Title: Lipids in human infant feces at 24 months versus birth, Dhaka cohort

Stool was collected from infants in a community-based birth cohort in peri-urban Dhaka, Bangladesh, who were followed from birth to two years of age. The birth sample was taken within the first ten days after delivery, often the first meconium or transitional stool, while the 24-month sample reflects a toddler eating a family diet. Lipids were profiled by reversed-phase LC-MS in positive ion mode.

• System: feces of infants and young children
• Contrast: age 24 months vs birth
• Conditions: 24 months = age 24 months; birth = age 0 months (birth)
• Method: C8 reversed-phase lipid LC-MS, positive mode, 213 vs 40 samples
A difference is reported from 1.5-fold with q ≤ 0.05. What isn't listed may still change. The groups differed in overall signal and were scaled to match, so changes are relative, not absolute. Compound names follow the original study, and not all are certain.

Of 173 compounds tested, 16 were higher and 18 lower in “24 months” than in “birth”.

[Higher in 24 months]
{"name": "N-Linoleoyl ethanolamine", "fold_change": "290-fold", "replicates_agreeing": "212/213"}
{"name": "Sitosterol", "fold_change": "37-fold", "replicates_agreeing": "203/208"}
{"name": "LPE 16:0", "fold_change": "23-fold", "replicates_agreeing": "211/213"}
{"name": "TG 54:7", "fold_change": "21-fold", "replicates_agreeing": "155/177"}
{"name": "DG 36:3", "fold_change": "11-fold", "replicates_agreeing": "202/212"}
{"name": "Coenzyme Q9", "fold_change": "10-fold", "replicates_agreeing": "203/210"}
{"name": "MG 22:1", "fold_change": "9.8-fold", "replicates_agreeing": "168/195"}
{"name": "DG 36:2", "fold_change": "7.5-fold", "replicates_agreeing": "207/213"}
{"name": "DG 36:4", "fold_change": "5.3-fold", "replicates_agreeing": "174/212"}
{"name": "Coenzyme Q10", "fold_change": "4.6-fold", "replicates_agreeing": "203/213"}
{"name": "DG 34:2", "fold_change": "4.2-fold", "replicates_agreeing": "190/212"}
{"name": "DG 34:1", "fold_change": "4.1-fold", "replicates_agreeing": "204/213"}
{"name": "TG 42:0", "fold_change": "3.9-fold", "replicates_agreeing": "185/213"}
{"name": "7-Dehydrodesmosterol", "fold_change": "3.7-fold", "replicates_agreeing": "196/213"}
{"name": "LPC 20:0", "fold_change": "3.5-fold", "replicates_agreeing": "177/207"}
{"name": "DG 36:1", "fold_change": "3.3-fold", "replicates_agreeing": "194/212"}

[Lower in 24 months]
{"molecule": "TG 58:10", "fold_change": "40-fold", "replicates_agreeing": "95/99"}
{"molecule": "TG 56:8", "fold_change": "37-fold", "replicates_agreeing": "111/116"}
{"molecule": "TG 58:9", "fold_change": "35-fold", "replicates_agreeing": "141/145"}
{"molecule": "TG 58:7", "fold_change": "20-fold", "replicates_agreeing": "67/69"}
{"molecule": "PC 38:4", "fold_change": "16-fold", "replicates_agreeing": "98/111"}
{"molecule": "PC 32:1", "fold_change": "16-fold", "replicates_agreeing": "162/168"}
{"molecule": "PC 30:0", "fold_change": "14-fold", "replicates_agreeing": "212/213"}
{"molecule": "TG 56:6", "fold_change": "13-fold", "replicates_agreeing": "113/124"}
{"molecule": "PC 32:0", "fold_change": "12-fold", "replicates_agreeing": "213/213"}
{"molecule": "TG 50:6", "fold_change": "12-fold", "replicates_agreeing": "41/44"}
{"molecule": "TG 56:9", "fold_change": "12-fold", "replicates_agreeing": "141/160"}
{"molecule": "TG 56:7", "fold_change": "11-fold", "replicates_agreeing": "142/157"}
{"molecule": "TG 53:2", "fold_change": "7.3-fold", "replicates_agreeing": "138/166"}
{"molecule": "PC 34:0", "fold_change": "6.9-fold", "replicates_agreeing": "208/212"}
{"molecule": "PC 36:0", "fold_change": "4.6-fold", "replicates_agreeing": "180/210"}
{"molecule": "CE 16:1", "fold_change": "4.5-fold", "replicates_agreeing": "196/209"}
{"molecule": "SM 18:1;O2/22:1", "fold_change": "4.2-fold", "replicates_agreeing": "182/207"}
{"molecule": "PE 36:0", "fold_change": "3.8-fold", "replicates_agreeing": "187/212"}

The plant sterol sitosterol and several diacylglycerols are higher at two years, which fits a solid, plant-containing diet. Long polyunsaturated triacylglycerols (58:10, 56:8, 58:9) show the largest falls, and several phosphatidylcholines are also lower. Newborn stool is partly meconium, which differs in composition from later stool, so part of the contrast reflects a change of material as well as of diet and microbiota.